**Ascorbate supplementation and metabolites of adult female Schistosoma mansoni worms in culture**

Adult Schistosoma mansoni worm pairs from infected mice were cultured for 24 hours with or without ascorbate, and the females were separated, washed and extracted for targeted HILIC LC-MS. The parasite depends on host ascorbate to make eggs. The eggshell forms when tyrosinase converts tyrosine to L-DOPA-derived catechols that crosslink proteins from the vitelline (yolk) cells.

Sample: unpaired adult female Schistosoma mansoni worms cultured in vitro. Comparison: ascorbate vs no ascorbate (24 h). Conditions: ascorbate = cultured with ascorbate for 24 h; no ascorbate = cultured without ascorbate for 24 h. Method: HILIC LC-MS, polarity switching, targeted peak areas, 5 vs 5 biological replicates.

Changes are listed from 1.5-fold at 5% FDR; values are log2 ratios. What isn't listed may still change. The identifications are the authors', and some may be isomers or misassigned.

Of 251 compounds compared, 27 were higher and 20 lower in “ascorbate” than in “no ascorbate”.

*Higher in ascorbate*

| compound | log2 fold change |
| --- | --- |
| Ascorbic acid | +14.4 |
| Adenylosuccinic acid | +3.9 |
| Levodopa | +3.8 |
| Deoxyguanosine | +2.3 |
| Glucaric acid | +2.2 |
| PE 40:7 | +2.0 |
| PC 44:8 | +1.6 |
| Guanosine | +1.6 |
| Adenosine | +1.6 |
| Met-Leu | +1.6 |
| Dihydroxyacetone phosphate | +1.4 |
| IMP | +1.4 |
| FA 20:2 | +1.1 |
| Glucose 1-phosphate | +1.1 |
| Sedoheptulose 7-phosphate | +1.0 |
| PE 38:6 | +1.0 |
| Glyceric acid | +1.0 |
| AMP | +0.9 |
| Pentose 5-phosphate | +0.9 |
| Glucose 6-phosphate | +0.8 |
| PE 40:5 | +0.8 |
| Galactose 1-phosphate or Fructose 6-phosphate | +0.8 |
| GMP | +0.8 |
| PC 40:8 | +0.7 |
| PC 38:5 | +0.7 |
| 4-Guanidinobutyric acid or 4-Guanidinobutanoic acid | +0.6 |
| PC 36:4 | +0.6 |

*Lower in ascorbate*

| molecule | log2 fold change |
| --- | --- |
| Phosphoethanolamine | -2.7 |
| Indole-3-acetic acid | -2.5 |
| Erythrose 4-phosphate | -2.4 |
| Cysteic acid | -2.0 |
| Ornithine | -1.8 |
| dATP | -1.8 |
| Methylglutaric acid | -1.3 |
| Pyruvic acid | -1.2 |
| Adipic acid | -1.2 |
| Cystine | -1.1 |
| Hydroxyphenyllactic acid or Homovanillic acid | -1.1 |
| Glycerol cyclic phosphate | -1.1 |
| 2-Oxoglutaric acid | -1.0 |
| Carnosine | -0.9 |
| Glycerophosphoglycerol | -0.9 |
| Aspartic acid | -0.9 |
| Glycerophosphoethanolamine | -0.8 |
| Glucosamine 6-phosphate | -0.7 |
| CDP-ethanolamine | -0.7 |
| Asparagine | -0.6 |

Ascorbic acid itself, the supplied compound, rises most. Next come adenylosuccinate and L-DOPA, the tyrosinase product used in eggshell crosslinking, consistent with ascorbate supporting vitelline cell development. Purine nucleotides and nucleosides (adenylosuccinate, IMP, AMP, GMP, adenosine, guanosine) and several sugar phosphates also rise.